Equus caballus NPC2 (NPC intracellular cholesterol transporter 2)

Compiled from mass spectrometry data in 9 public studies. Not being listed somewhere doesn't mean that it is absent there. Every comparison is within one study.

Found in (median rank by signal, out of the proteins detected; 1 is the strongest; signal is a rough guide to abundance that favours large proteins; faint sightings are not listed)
- seminal plasma; no. 30 of 550 (1 study)
- blood serum; no. 47 of 110 (1 study)
- synovial fluid; no. 100 of 170 (1 study)
- myofibroblasts; no. 610 of 3200 (1 study)
- yolk sac fluid; no. 420 of 660 (1 study)
- common digital extensor tendon; no. 1200 of 3800 (1 study)
- endometrium; no. 920 of 2000 (1 study)
- superficial digital flexor tendon; no. 1600 of 4600 (1 study)
- deep digital flexor tendon; no. 2000 of 3900 (1 study)
- left atrium; no. 2000 of 3500 (2 studies, 1200 to 2800)
- left ventricle; no. 2900 of 4500 (1 study)
- right ventricle; no. 2900 of 4600 (1 study)

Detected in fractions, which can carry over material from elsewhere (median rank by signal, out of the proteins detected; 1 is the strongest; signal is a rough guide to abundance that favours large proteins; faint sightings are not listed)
- co-culture, culture medium; no. 140 of 600 (1 study)

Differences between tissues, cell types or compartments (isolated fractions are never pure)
- deep digital flexor tendon vs common digital extensor tendon, in Equus caballus: 1.8x lower (n=19)